== JEQ12_016513 Lamin-B2, Ovis aries ==

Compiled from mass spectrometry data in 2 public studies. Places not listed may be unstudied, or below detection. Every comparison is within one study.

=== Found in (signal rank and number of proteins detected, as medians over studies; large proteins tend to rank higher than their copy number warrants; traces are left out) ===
  liver; rank 660 of 4800 (1 study)

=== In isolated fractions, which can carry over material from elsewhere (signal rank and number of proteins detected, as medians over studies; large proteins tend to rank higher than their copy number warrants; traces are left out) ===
  amniotic epithelial cells, microvesicle-depleted culture medium; rank 510 of 2100 (1 study)
  amniotic epithelial cells, culture medium; rank 700 of 2400 (1 study)